Cricetulus griseus I79_003681, Cathepsin B

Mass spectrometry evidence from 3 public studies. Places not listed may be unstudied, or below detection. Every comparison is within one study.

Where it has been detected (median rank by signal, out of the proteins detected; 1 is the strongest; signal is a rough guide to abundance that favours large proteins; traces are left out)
* CHO cells  no. 310 of 1100 (1 study)

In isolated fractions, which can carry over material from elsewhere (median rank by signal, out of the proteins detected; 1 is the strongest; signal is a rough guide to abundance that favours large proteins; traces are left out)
* CHO cells, subcellular fractions pooled  no. 340 of 4600 (1 study)

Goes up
* concentrated feed (hyperosmolality) vs control medium addition, day 6, in CHO DP-12 cells in fed-batch suspension culture, day 6: 1.7x (n=4)
* concentrated feed (hyperosmolality) vs control medium addition, day 8, in CHO DP-12 cells in fed-batch suspension culture, day 8: 1.7x (n=4)
* day 7 vs day 3 of fed-batch cultivation, in CHO-K1 cells from 2 L bioreactor fed-batch cultivations: 1.9x (n=3)